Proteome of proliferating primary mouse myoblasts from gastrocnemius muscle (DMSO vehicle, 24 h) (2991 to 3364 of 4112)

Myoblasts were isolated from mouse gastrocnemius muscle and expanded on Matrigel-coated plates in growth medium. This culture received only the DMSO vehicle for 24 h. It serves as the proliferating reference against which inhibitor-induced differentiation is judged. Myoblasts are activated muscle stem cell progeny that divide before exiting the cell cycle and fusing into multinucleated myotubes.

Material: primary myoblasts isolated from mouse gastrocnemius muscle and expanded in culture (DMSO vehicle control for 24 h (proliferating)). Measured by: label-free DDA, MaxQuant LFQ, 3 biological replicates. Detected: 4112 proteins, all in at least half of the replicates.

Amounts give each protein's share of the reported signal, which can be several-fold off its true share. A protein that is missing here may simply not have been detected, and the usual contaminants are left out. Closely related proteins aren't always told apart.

2991. Disintegrin and metalloproteinase domain-containing protein 17 (Adam17): 12 ppm
2992. Prostaglandin G/H synthase 1 (Ptgs1): 12 ppm
2993. Anthrax toxin receptor 1 (Antxr1): 12 ppm
2994. BolA-like protein 1 (Bola1): 12 ppm
2995. DNA methyltransferase 1-associated protein 1 (Dmap1): 12 ppm
2996. Nucleoredoxin (Nxn): 12 ppm
2997. ATP-binding cassette sub-family B member 6 (Abcb6): 12 ppm
2998. Activator of 90 kDa heat shock protein ATPase homolog 2 (Ahsa2): 12 ppm
2999. Ras-related protein Rab-12 (Rab12): 12 ppm
3000. Tumor necrosis factor receptor superfamily member 10B (Tnfrsf10b): 12 ppm
3001. 5'-AMP-activated protein kinase catalytic subunit alpha-1 (Prkaa1): 12 ppm
3002. Discoidin domain-containing receptor 2 (Ddr2): 12 ppm
3003. Peroxisomal acyl-coenzyme A oxidase 3 (Acox3): 12 ppm
3004. Long-chain fatty acid transport protein 3 (Slc27a3): 12 ppm
3005. Coilin (Coil): 12 ppm
3006. Peptidyl-prolyl cis-trans isomerase NIMA-interacting 4 (Pin4): 12 ppm
3007. tRNA pseudouridine synthase-like 1 (Pusl1): 12 ppm
3008. Integrator complex subunit 2 (Ints2): 12 ppm
3009. Phospholipid scramblase 1 (Plscr1): 12 ppm
3010. Septin-10 (Septin10): 11 ppm
3011. Sorting nexin-4 (Snx4): 11 ppm
3012. Glutaredoxin-2, mitochondrial (Glrx2): 11 ppm
3013. SH3 and PX domain-containing protein 2B (Sh3pxd2b): 11 ppm
3014. Interferon-induced transmembrane protein 2 (Ifitm2): 11 ppm
3015. Netrin receptor UNC5B (Unc5b): 11 ppm
3016. NTF2-related export protein 1 (Nxt1): 11 ppm
3017. Regulation of nuclear pre-mRNA domain-containing protein 2 (Rprd2): 11 ppm
3018. Vitamin K epoxide reductase complex subunit 1-like protein 1 (Vkorc1l1): 11 ppm
3019. Formylglycine-generating enzyme (Sumf1): 11 ppm
3020. Tubulin gamma-1 chain (Tubg1/Tubg2): 11 ppm
3021. Insulin-like growth factor-binding protein 5 (Igfbp5): 11 ppm
3022. Pyruvate carboxylase, mitochondrial (Pc): 11 ppm
3023. Vacuolar protein sorting-associated protein 26A (Vps26a): 11 ppm
3024. Collagen alpha-2(V) chain (Col5a2): 11 ppm
3025. Sigma intracellular receptor 2 (Tmem97): 11 ppm
3026. RNA-binding protein Ro60 (RO60): 11 ppm
3027. Lysophospholipid acyltransferase 5 (Lpcat3): 11 ppm
3028. Flap endonuclease 1 (Fen1): 11 ppm
3029. Transducin-like enhancer protein 3 (Tle3): 11 ppm
3030. Protein DDI1 homolog 2 (Ddi2): 11 ppm
3031. Protein Dr1 (Dr1): 11 ppm
3032. NF-kappa-B-repressing factor (Nkrf): 11 ppm
3033. BAR/IMD domain-containing adapter protein 2 (Baiap2): 11 ppm
3034. Low-density lipoprotein receptor-related protein 4 (Lrp4): 11 ppm
3035. Mediator of RNA polymerase II transcription subunit 15 (Med15): 11 ppm
3036. Dual specificity protein phosphatase 3 (Dusp3): 11 ppm
3037. E3 ubiquitin-protein ligase SMURF1 (Smurf1): 11 ppm
3038. Collagen alpha-1(V) chain (Col5a1): 11 ppm
3039. Mediator of RNA polymerase II transcription subunit 23 (Med23): 11 ppm
3040. G1/S-specific cyclin-D1 (Ccnd1): 11 ppm, detected in 2 of 3
3041. Sulfhydryl oxidase 2 (Qsox2): 11 ppm
3042. Coiled-coil domain-containing protein 90B, mitochondrial (Ccdc90b): 11 ppm
3043. Ubiquitin-conjugating enzyme E2 C (Ube2c): 11 ppm
3044. Protein phosphatase methylesterase 1 (Ppme1): 11 ppm
3045. DDB1- and CUL4-associated factor 7 (Dcaf7): 11 ppm
3046. RNA-binding protein NOB1 (Nob1): 11 ppm
3047. TSC22 domain family protein 2 (Tsc22d2): 11 ppm
3048. Rootletin (Crocc): 11 ppm
3049. Cyclin-dependent kinase 6 (Cdk6): 11 ppm
3050. Transcription factor 12 (Tcf12): 11 ppm
3051. Myogenesis-regulating glycosidase (Myorg): 11 ppm
3052. Mitochondrial import receptor subunit TOM6 homolog (Tomm6): 11 ppm
3053. Keratinocyte-associated transmembrane protein 2 (Kct2): 11 ppm
3054. Glycosylated lysosomal membrane protein (Glmp): 11 ppm
3055. Bis(5'-nucleosyl)-tetraphosphatase [asymmetrical] (Nudt2): 11 ppm
3056. Nuclear factor 1 X-type (Nfix): 11 ppm
3057. Protein regulator of cytokinesis 1 (Prc1): 11 ppm
3058. Small ribosomal subunit protein bS18m (Mrps18c): 11 ppm, detected in 2 of 3
3059. Fibronectin type-III domain-containing protein 3A (Fndc3a): 11 ppm
3060. Translation initiation factor eIF2B subunit epsilon (Eif2b5): 11 ppm
3061. Rho GDP-dissociation inhibitor 2 (Arhgdib): 11 ppm
3062. General transcription factor IIF subunit 2 (Gtf2f2): 11 ppm
3063. Polyamine-transporting ATPase 13A3 (Atp13a3): 11 ppm
3064. PIH1 domain-containing protein 1 (Pih1d1): 11 ppm
3065. Serine/threonine-protein kinase VRK1 (Vrk1): 11 ppm
3066. Phosphatidylglycerophosphatase and protein-tyrosine phosphatase 1 (Ptpmt1): 11 ppm
3067. Chromatin accessibility complex protein 1 (Chrac1): 11 ppm
3068. Integrator complex subunit 14 (Ints14): 11 ppm
3069. BRISC and BRCA1-A complex member 2 (Babam2): 11 ppm
3070. Ufm1-specific protease 2 (Ufsp2): 11 ppm
3071. 2-methoxy-6-polyprenyl-1,4-benzoquinol methylase, mitochondrial (Coq5): 11 ppm
3072. Protein PRRC1 (Prrc1): 11 ppm
3073. Cyclin-dependent kinase 13 (Cdk13): 11 ppm
3074. Secernin-1 (Scrn1): 10 ppm
3075. Protein GOLM2 (Golm2): 10 ppm
3076. Pseudouridylate synthase 1 homolog (Pus1): 10 ppm
3077. Splicing regulator ARVCF (Arvcf): 10 ppm
3078. Mechanosensitive cation channel TMEM63B (Tmem63b): 10 ppm
3079. Sorting nexin-12 (Snx12): 10 ppm
3080. Transmembrane protein 14C (Tmem14c): 10 ppm
3081. Pentatricopeptide repeat-containing protein 2, mitochondrial (Ptcd2): 10 ppm
3082. Troponin C, skeletal muscle (Tnnc2): 10 ppm
3083. CDK5 regulatory subunit-associated protein 3 (Cdk5rap3): 10 ppm
3084. Vacuolar ATPase assembly integral membrane protein Vma21 (Vma21): 10 ppm
3085. Collagen alpha-1(I) chain (Col1a1): 10 ppm
3086. ATP-dependent RNA helicase DHX8 (Dhx8): 10 ppm
3087. Ras-related protein R-Ras (Rras): 10 ppm
3088. Wings apart-like protein homolog (Wapl): 10 ppm
3089. CDK-activating kinase assembly factor MAT1 (Mnat1): 10 ppm
3090. COP9 signalosome complex subunit 7b (Cops7b): 10 ppm
3091. Calpain-5 (Capn5): 10 ppm
3092. Syndecan-1 (Sdc1): 10 ppm
3093. Stromal interaction molecule 1 (Stim1): 10 ppm
3094. 1-acyl-sn-glycerol-3-phosphate acyltransferase epsilon (Agpat5): 10 ppm
3095. Protein unc-45 homolog A (Unc45a): 10 ppm
3096. Interferon regulatory factor 2-binding protein 1 (Irf2bp1): 10 ppm
3097. S-adenosyl-L-methionine-dependent tRNA 4-demethylwyosine synthase TYW1 (Tyw1): 10 ppm
3098. Golgi SNAP receptor complex member 1 (Gosr1): 10 ppm
3099. Coronin-6 (Coro6): 10 ppm
3100. Cytokine receptor-like factor 3 (Crlf3): 10 ppm, detected in 2 of 3
3101. rRNA-processing protein UTP23 homolog (Utp23): 10 ppm
3102. Nitric oxide-associated protein 1 (Noa1): 10 ppm
3103. Succinate dehydrogenase assembly factor 4, mitochondrial (Sdhaf4): 10 ppm
3104. N-acylneuraminate cytidylyltransferase (Cmas): 10 ppm
3105. Hepatocyte growth factor receptor (Met): 10 ppm
3106. Kinase D-interacting substrate of 220 kDa (Kidins220): 10 ppm
3107. Transcription factor Gibbin (Ahdc1): 10 ppm
3108. EMILIN-1 (Emilin1): 10 ppm
3109. Plasma membrane calcium-transporting ATPase 4 (Atp2b4): 10 ppm
3110. Pleckstrin homology domain containing, family A member 5 (Plekha5): 10 ppm
3111. Actin-binding protein WASF2 (Wasf2): 10 ppm
3112. Regulator of microtubule dynamics protein 1 (Rmdn1): 9.9 ppm
3113. BH3-interacting domain death agonist (Bid): 9.9 ppm
3114. KH domain-containing, RNA-binding, signal transduction-associated protein 3 (Khdrbs3): 9.9 ppm
3115. Pre-mRNA-splicing factor SLU7 (Slu7): 9.9 ppm
3116. Elongation factor-like GTPase 1 (Efl1): 9.9 ppm
3117. Pre-mRNA cleavage complex 2 protein Pcf11 (Pcf11): 9.9 ppm
3118. N-acetylgalactosaminyltransferase 7 (Galnt7): 9.9 ppm
3119. Striatin (Strn): 9.8 ppm
3120. Mannose-P-dolichol utilization defect 1 protein (Mpdu1): 9.8 ppm
3121. PAX3- and PAX7-binding protein 1 (Paxbp1): 9.8 ppm
3122. Calcium-transporting ATPase type 2C member 1 (Atp2c1): 9.8 ppm
3123. Ribosomal protein S6 kinase alpha-3 (Rps6ka3): 9.8 ppm
3124. Replication protein A 32 kDa subunit (Rpa2): 9.8 ppm
3125. Vacuolar protein sorting-associated protein 28 homolog (Vps28): 9.8 ppm
3126. Leucine-rich repeat-containing protein 40 (Lrrc40): 9.7 ppm
3127. Sec1 family domain-containing protein 2 (Scfd2): 9.7 ppm
3128. Formin-binding protein 4 (Fnbp4): 9.7 ppm
3129. Uncharacterized protein KIAA2013 (Kiaa2013): 9.7 ppm
3130. Peptidyl-prolyl cis-trans isomerase FKBP7 (Fkbp7): 9.7 ppm
3131. Carbonyl reductase [NADPH] 3 (Cbr3): 9.6 ppm
3132. Serine/threonine-protein kinase 24 (Stk24/Stk25/Stk26): 9.6 ppm
3133. Ubiquitin carboxyl-terminal hydrolase isozyme L1 (Uchl1): 9.6 ppm
3134. Protein misato homolog 1 (Msto1): 9.6 ppm
3135. DNA-directed RNA polymerase, mitochondrial (Polrmt): 9.6 ppm
3136. B-cell receptor-associated protein 29 (Bcap29): 9.6 ppm
3137. Dynein light chain 2, cytoplasmic (Dynll2): 9.6 ppm
3138. Alpha-ketoglutarate-dependent dioxygenase FTO (Fto): 9.6 ppm
3139. Mitochondrial import inner membrane translocase subunit Tim21 (Timm21): 9.6 ppm
3140. GPI alpha-1,4-mannosyltransferase I, stabilizing subunit (Pigx): 9.6 ppm
3141. Vacuolar protein sorting-associated protein VTA1 homolog (Vta1): 9.6 ppm
3142. Dual specificity mitogen-activated protein kinase kinase 2 (Map2k2): 9.6 ppm
3143. Beta-actin-like protein 2 (Actbl2): 9.6 ppm
3144. m7GpppX diphosphatase (Dcps): 9.6 ppm
3145. Roundabout homolog 1 (Robo1): 9.6 ppm
3146. Mortality factor 4-like protein 2 (Morf4l2): 9.6 ppm
3147. Vacuolar protein sorting-associated protein 37C (Vps37c): 9.5 ppm
3148. ADP-ribosylation factor-like protein 2 (Arl2): 9.5 ppm
3149. Cdc42 effector protein 1 (Cdc42ep1): 9.5 ppm
3150. V-type proton ATPase subunit D (Atp6v1d): 9.5 ppm
3151. Synaptosomal-associated protein 47 (Snap47): 9.5 ppm
3152. DnaJ homolog subfamily C member 9 (Dnajc9): 9.5 ppm
3153. ATP-dependent RNA helicase DHX33 (Dhx33): 9.5 ppm
3154. Allergin-1 (Milr1): 9.5 ppm
3155. TBC1 domain family member 1 (Tbc1d1): 9.5 ppm
3156. Cell surface glycoprotein MUC18 (Mcam): 9.4 ppm
3157. ADAM metallopeptidase with thrombospondin type 1 motif 14 (Adamts14): 9.4 ppm
3158. Glycogenin-1 (Gyg1): 9.4 ppm
3159. Transmembrane protein 65 (Tmem65): 9.4 ppm
3160. Sphingomyelin phosphodiesterase 2 (Smpd2): 9.4 ppm
3161. Receptor-type tyrosine-protein phosphatase alpha (Ptpra): 9.4 ppm
3162. Serine/threonine-protein kinase VRK2 (Vrk2): 9.4 ppm
3163. Bromodomain-containing protein 3 (Brd3): 9.4 ppm
3164. Ribonucleoside-diphosphate reductase subunit M2 (Rrm2): 9.4 ppm
3165. Twinfilin-2 (Twf2): 9.4 ppm
3166. 7SK snRNA methylphosphate capping enzyme (Mepce): 9.4 ppm
3167. Disheveled-associated activator of morphogenesis 1 (Daam1): 9.4 ppm
3168. AH receptor-interacting protein (Aip): 9.4 ppm
3169. COX assembly mitochondrial protein 2 homolog (Cmc2): 9.4 ppm
3170. 3-oxoacyl-[acyl-carrier-protein] reductase (Cbr4): 9.4 ppm
3171. Bifunctional 3'-phosphoadenosine 5'-phosphosulfate synthase 1 (Papss1): 9.4 ppm
3172. Serine beta-lactamase-like protein LACTB, mitochondrial (Lactb): 9.4 ppm
3173. Peroxisomal membrane protein PMP34 (Slc25a17): 9.3 ppm
3174. Protein-lysine 6-oxidase (Lox): 9.3 ppm
3175. Tyrosine-protein kinase Yes (Yes1): 9.3 ppm
3176. Transcription factor BTF3 homolog 4 (Btf3l4): 9.3 ppm
3177. Epithelial membrane protein 2 (Emp2): 9.3 ppm
3178. cAMP-dependent protein kinase catalytic subunit beta (Prkacb): 9.3 ppm
3179. Homocysteine-responsive endoplasmic reticulum-resident ubiquitin-like domain member 1 protein (Herpud1): 9.3 ppm, detected in 2 of 3
3180. Long-chain fatty acid transport protein 4 (Slc27a4): 9.3 ppm
3181. Mediator of RNA polymerase II transcription subunit 4 (Med4): 9.3 ppm
3182. 5'-deoxynucleotidase HDDC2 (Hddc2): 9.3 ppm
3183. Large ribosomal subunit protein mL51 (Mrpl51): 9.3 ppm
3184. Peroxisomal membrane protein PEX13 (Pex13): 9.3 ppm
3185. Retinoic acid-induced protein 3 (Gprc5a): 9.3 ppm
3186. FAST kinase domain-containing protein 5, mitochondrial (Fastkd5): 9.2 ppm
3187. Calcineurin subunit B type 1 (Ppp3r1): 9.2 ppm
3188. Ras-related protein Rab-5B (Rab5b): 9.2 ppm
3189. Protein tyrosine phosphatase type IVA 2 (Ptp4a2/Ptp4a1): 9.2 ppm
3190. General transcription factor 3C polypeptide 2 (Gtf3c2): 9.2 ppm
3191. Germinal-center associated nuclear protein (Mcm3ap): 9.2 ppm
3192. Sulfite oxidase, mitochondrial (Suox): 9.2 ppm
3193. General transcription factor IIF subunit 1 (Gtf2f1): 9.2 ppm
3194. Cyclin-dependent kinases regulatory subunit 1 (Cks1b): 9.2 ppm
3195. Zinc finger protein 384 (Zfp384): 9.2 ppm
3196. Endoribonuclease LACTB2 (Lactb2): 9.2 ppm
3197. Protein tweety homolog 3 (Ttyh3): 9.2 ppm
3198. Kin of IRRE-like protein 1 (Kirrel1): 9.1 ppm
3199. ADP-ribosylation factor-like protein 8A (Arl8a): 9.1 ppm
3200. Signal transducer and activator of transcription 3 (Stat3): 9.1 ppm
3201. Zinc finger Ran-binding domain-containing protein 2 (Zranb2): 9.1 ppm
3202. PRKR-interacting protein 1 (Prkrip1): 9.1 ppm
3203. Chitinase domain-containing protein 1 (Chid1): 9.1 ppm
3204. Rabankyrin-5 (Ankfy1): 9.1 ppm
3205. Heat shock-related 70 kDa protein 2 (Hspa2): 9.1 ppm
3206. Vacuolar ATPase assembly protein VMA22 (Vma22): 9.1 ppm
3207. Transmembrane protein 70, mitochondrial (Tmem70): 9.1 ppm
3208. Cytoplasmic dynein 1 light intermediate chain 2 (Dync1li2): 9 ppm
3209. DEP domain-containing mTOR-interacting protein (Deptor): 9 ppm
3210. Mortality factor 4-like protein 1 (Morf4l1): 9 ppm
3211. Zinc finger protein ZPR1 (Zpr1): 9 ppm
3212. Latexin (Lxn): 9 ppm
3213. Bromodomain PHD finger transcription factor (Bptf): 9 ppm
3214. Mitofusin-2 (Mfn2): 9 ppm
3215. Collagen alpha-1(VI) chain (Col6a1): 9 ppm
3216. Cyclin-dependent kinase 2 (Cdk2): 8.9 ppm
3217. Immunoglobulin superfamily member 8 (Igsf8): 8.9 ppm, detected in 2 of 3
3218. Predicted gene, 55359 (Gm55359): 8.9 ppm
3219. Ubiquitin conjugation factor E4 A (Ube4a): 8.9 ppm
3220. Laminin subunit alpha-2 (Lama2): 8.9 ppm
3221. Ceramide synthase 6 (Cers6): 8.9 ppm
3222. Trimethyllysine dioxygenase, mitochondrial (Tmlhe): 8.9 ppm
3223. Myotonin-protein kinase (Dmpk): 8.9 ppm
3224. Aminopeptidase B (Rnpep): 8.9 ppm, detected in 2 of 3
3225. Heme A synthase COX15 (Cox15): 8.9 ppm
3226. DNA mismatch repair protein Msh2 (Msh2): 8.9 ppm
3227. Histone acetyltransferase KAT7 (Kat7): 8.8 ppm
3228. Dysferlin (Dysf): 8.8 ppm
3229. Histone lysine acetyltransferase CREBBP (Crebbp/Ep300): 8.8 ppm
3230. Acetoacetyl-CoA synthetase (Aacs): 8.8 ppm
3231. Myomesin-1 (Myom1): 8.8 ppm
3232. Protein YIPF3 (Yipf3): 8.8 ppm
3233. SAP30-binding protein (Sap30bp): 8.8 ppm
3234. Peroxisomal membrane protein 11B (Pex11b): 8.8 ppm
3235. Insulin-like growth factor 2 mRNA-binding protein 3 (Igf2bp3): 8.7 ppm
3236. Ubiquitin domain-containing protein 1 (Ubtd1): 8.7 ppm
3237. Protein IMPACT (Impact): 8.7 ppm
3238. Protein CMSS1 (Cmss1): 8.7 ppm
3239. ER degradation-enhancing alpha-mannosidase-like protein 3 (Edem3): 8.7 ppm
3240. Uncharacterized protein C19orf47 homolog (Q8R3Y5): 8.7 ppm
3241. Ribonuclease P protein subunit p25-like protein (Rpp25l): 8.7 ppm
3242. Nectin-1 (Nectin1): 8.7 ppm
3243. Nibrin (Nbn): 8.7 ppm
3244. Mediator of RNA polymerase II transcription subunit 11 (Med11): 8.7 ppm
3245. Integral membrane protein 2C (Itm2c): 8.7 ppm
3246. ADP-ribosylation factor GTPase-activating protein 2 (Arfgap2): 8.7 ppm
3247. Coactosin-like protein (Cotl1): 8.7 ppm
3248. Peptidylprolyl isomerase domain and WD repeat-containing protein 1 (Ppwd1): 8.7 ppm
3249. Vacuolar protein sorting-associated protein 4B (Vps4b): 8.7 ppm
3250. Deaminated glutathione amidase (Nit1): 8.6 ppm
3251. Putative divalent cation/proton antiporter TMEM165 (Tmem165): 8.6 ppm
3252. Ribonuclease P protein subunit p38 (Rpp38): 8.6 ppm
3253. WD repeat and HMG-box DNA-binding protein 1 (Wdhd1): 8.6 ppm
3254. Metalloproteinase inhibitor 2 (Timp2): 8.5 ppm
3255. Ubiquitin carboxyl-terminal hydrolase 36 (Usp36): 8.5 ppm
3256. Endoplasmic reticulum lectin 1 (Erlec1): 8.5 ppm
3257. Zinc finger, MYND-type containing 8 (Zmynd8): 8.5 ppm
3258. Poly(A)-specific ribonuclease PARN (Parn): 8.5 ppm
3259. Beta-parvin (Parvb): 8.5 ppm
3260. Pleckstrin homology-like domain family B member 2 (Phldb2): 8.5 ppm
3261. Zinc finger C3HC-type protein 1 (Zc3hc1): 8.5 ppm
3262. GDP-L-fucose synthase (Gfus): 8.5 ppm
3263. Peptidyl-prolyl cis-trans isomerase-like 3 (Ppil3): 8.4 ppm
3264. Porphobilinogen deaminase (Hmbs): 8.4 ppm
3265. Mitochondrial nicotinamide adenine dinucleotide transporter SLC25A51 (Slc25a51): 8.4 ppm
3266. Plasmanylethanolamine desaturase 1 (Peds1): 8.4 ppm
3267. Ubiquitin carboxyl-terminal hydrolase 15 (Usp15): 8.4 ppm
3268. Gem (Nuclear organelle) associated protein 4 (Gemin4): 8.4 ppm
3269. Toll-interacting protein (Tollip): 8.3 ppm
3270. Tetratricopeptide repeat protein 9C (Ttc9c): 8.3 ppm
3271. Disabled homolog 2 (Dab2): 8.3 ppm
3272. Cadherin-13 (Cdh13): 8.3 ppm
3273. Neurofilament medium polypeptide (Nefm): 8.2 ppm
3274. N-terminal kinase-like protein (Scyl1): 8.2 ppm
3275. X-ray repair cross-complementing protein 6 (Xrcc6): 8.2 ppm
3276. THUMP domain-containing protein 1 (Thumpd1): 8.2 ppm
3277. Dual specificity mitogen-activated protein kinase kinase 4 (Map2k4): 8.2 ppm
3278. Leiomodin-2 (Lmod2): 8.2 ppm
3279. Mevalonate kinase (Mvk): 8.2 ppm
3280. Tetraspanin-4 (Tspan4): 8.2 ppm
3281. Bromodomain-containing protein 7 (Brd7): 8.2 ppm
3282. CCR4-NOT transcription complex subunit 3 (Cnot3): 8.2 ppm
3283. T-cell immunomodulatory protein (Itfg1): 8.1 ppm
3284. Formin-like protein 2 (Fmnl2): 8.1 ppm
3285. Cyclin-dependent kinase 12 (Cdk12): 8.1 ppm
3286. Nidogen-2 (Nid2): 8.1 ppm
3287. Tyrosine-protein kinase CSK (Csk): 8.1 ppm
3288. Protein yippee-like 5 (Ypel5): 8.1 ppm
3289. Gamma-interferon-inducible lysosomal thiol reductase (Ifi30): 8.1 ppm
3290. Motile sperm domain-containing protein 1 (Mospd1): 8.1 ppm
3291. H-2 class I histocompatibility antigen, L-D alpha chain (H2-L): 8.1 ppm
3292. Signal recognition particle 19 kDa protein (Srp19): 8.1 ppm
3293. Ribonuclease P protein subunit p40 (Rpp40): 8.1 ppm
3294. Adenosine 3'-phospho 5'-phosphosulfate transporter 1 (Slc35b2): 8 ppm
3295. Insulin-like growth factor-binding protein 2 (Igfbp2): 8 ppm
3296. Semaphorin-7A (Sema7a): 8 ppm
3297. Recombining binding protein suppressor of hairless (Rbpj): 8 ppm
3298. 2-aminoethanethiol dioxygenase (Ado): 8 ppm
3299. Arylsulfatase B (Arsb): 8 ppm
3300. Early endosome antigen 1 (Eea1): 8 ppm
3301. Disintegrin and metalloproteinase domain-containing protein 9 (Adam9): 8 ppm, detected in 2 of 3
3302. Serum response factor-binding protein 1 (Srfbp1): 7.9 ppm
3303. Glutathione S-transferase Mu 2 (Gstm2): 7.9 ppm, detected in 2 of 3
3304. Proteasome assembly chaperone 1 (Psmg1): 7.9 ppm
3305. Protein FAM3C (Fam3c): 7.9 ppm
3306. ESF1 homolog (Esf1): 7.9 ppm
3307. Lysosomal Pro-X carboxypeptidase (Prcp): 7.9 ppm, detected in 2 of 3
3308. Tyrosine-protein kinase Lyn (Lyn): 7.9 ppm
3309. Acyl-CoA-binding domain-containing protein 5 (Acbd5): 7.9 ppm
3310. Methylmalonate-semialdehyde/malonate-semialdehyde dehydrogenase [acylating], mitochondrial (Aldh6a1): 7.9 ppm
3311. Band 4.1-like protein 1 (Epb41l1): 7.9 ppm
3312. Vitamin K-dependent gamma-carboxylase (Ggcx): 7.8 ppm
3313. Oxysterol-binding protein-related protein 5 (Osbpl5): 7.8 ppm
3314. Zinc transporter 7 (Slc30a7): 7.8 ppm
3315. Aspartate--tRNA ligase, mitochondrial (Dars2): 7.8 ppm
3316. Zinc finger CCCH domain-containing protein 13 (Zc3h13): 7.8 ppm
3317. Putative RNA-binding protein 15B (Rbm15b): 7.8 ppm
3318. Smad nuclear-interacting protein 1 (Snip1): 7.8 ppm
3319. Mannose-1-phosphate guanylyltransferase catalytic subunit beta (Gmppb): 7.8 ppm
3320. CDKN1A interacting zinc finger protein 1 (Ciz1): 7.8 ppm
3321. Sulfide:quinone oxidoreductase, mitochondrial (Sqor): 7.8 ppm
3322. General transcription factor IIH subunit 4 (Gtf2h4): 7.8 ppm
3323. F-box/WD repeat-containing protein 8 (Fbxw8): 7.8 ppm
3324. Dual specificity mitogen-activated protein kinase kinase 3 (Map2k3): 7.7 ppm
3325. Galectin-8 (Lgals8): 7.7 ppm
3326. Probable peptidyl-tRNA hydrolase (Ptrh1): 7.7 ppm
3327. Reticulophagy regulator 3 (Retreg3): 7.7 ppm
3328. Uncharacterized protein FLJ45252 homolog (Q6PIU9): 7.7 ppm
3329. Type 1 phosphatidylinositol 4,5-bisphosphate 4-phosphatase (Pip4p1): 7.7 ppm
3330. Myosin-binding protein C, slow-type (Mybpc1): 7.6 ppm, detected in 2 of 3
3331. M-phase phosphoprotein 6 (Mphosph6): 7.6 ppm
3332. Tropomodulin-1 (Tmod1): 7.6 ppm
3333. Serine/threonine-protein phosphatase 6 catalytic subunit (Ppp6c): 7.6 ppm
3334. Protein phosphatase 1F (Ppm1f): 7.6 ppm
3335. Glycylpeptide N-tetradecanoyltransferase 2 (Nmt2): 7.5 ppm, detected in 2 of 3
3336. Proline dehydrogenase 1, mitochondrial (Prodh): 7.5 ppm
3337. Mitochondrial potassium channel (Ccdc51): 7.5 ppm
3338. Haloacid dehalogenase-like hydrolase domain-containing 5 (Hdhd5): 7.5 ppm
3339. Arginine-hydroxylase NDUFAF5, mitochondrial (Ndufaf5): 7.5 ppm
3340. Mucin 16 (Muc16): 7.5 ppm
3341. E3 ubiquitin-protein ligase ARIH1 (Arih1): 7.5 ppm
3342. Glia-derived nexin (Serpine2): 7.5 ppm
3343. Succinate-semialdehyde dehydrogenase, mitochondrial (Aldh5a1): 7.5 ppm
3344. CYFIP-related Rac1 interactor B (Cyrib): 7.4 ppm
3345. Transcriptional enhancer factor TEF-1 (Tead1/Tead3/Tead2): 7.4 ppm
3346. Glycerol-3-phosphate acyltransferase 4 (Gpat4): 7.4 ppm
3347. Dihydrofolate reductase (Dhfr): 7.4 ppm
3348. Septin-5 (Septin5): 7.4 ppm
3349. Ras-related protein Rab-23 (Rab23): 7.4 ppm
3350. RCC1 and BTB domain-containing protein 2 (Rcbtb2): 7.4 ppm
3351. Hyccin (Hycc1): 7.4 ppm
3352. Calcium-binding protein 39 (Cab39): 7.4 ppm
3353. Activating transcription factor 7-interacting protein 1 (Atf7ip): 7.4 ppm
3354. 5'-AMP-activated protein kinase subunit gamma-1 (Prkag1): 7.4 ppm
3355. Rab3 GTPase-activating protein non-catalytic subunit (Rab3gap2): 7.3 ppm
3356. Cilia- and flagella-associated protein 20 (Cfap20): 7.3 ppm
3357. Mitochondrial transcription rescue factor 1 (Mtres1): 7.3 ppm
3358. 2-oxoglutarate dehydrogenase-like, mitochondrial (Ogdhl): 7.3 ppm
3359. Glutathione synthetase (Gss): 7.3 ppm, detected in 2 of 3
3360. FAST kinase domain-containing protein 2, mitochondrial (Fastkd2): 7.3 ppm
3361. Hsp70-binding protein 1 (Hspbp1): 7.3 ppm
3362. Dual specificity protein kinase CLK3 (Clk3): 7.3 ppm
3363. Ribose-phosphate pyrophosphokinase 2 (Prps2): 7.2 ppm, detected in 2 of 3
3364. Transcription initiation factor TFIID subunit 6 (Taf6): 7.2 ppm